Uncharacterized protein YdiZ (ydiZ), Escherichia coli

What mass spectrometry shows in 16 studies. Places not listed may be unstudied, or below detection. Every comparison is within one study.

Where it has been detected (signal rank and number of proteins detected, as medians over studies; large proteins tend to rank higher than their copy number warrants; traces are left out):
• biofilm  no. 770 of 2100 (2 studies, 350 to 1200)
• cultured cells  no. 870 of 1600 (13 studies, middle half 670 to 1100)
• cultured cells (Escherichia coli with Piromyces finnis)  no. 1000 of 1600 (1 study)

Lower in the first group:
• Escherichia coli K-12 MG1655 cells grown in Gutnick minimal medium and nitrogen-starved for 24 h; hfq deletion vs wild type: 5.6× (n=3)
• engineered formatotrophic Escherichia coli K4 strains carrying the mevalonate pathway plasmid; evolved K4Me2 vs K4e parental strain, during mevalonate production: quantified only in K4e parent (n=4)
• engineered formatotrophic Escherichia coli K4 strains; evolved K4Me2 vs K4e parental strain: quantified only in K4e parent (n=3)
• Escherichia coli cells grown in M9 minimal medium; glucose plus casamino acids vs glucose only, strain LY177: 3.4× (n=3)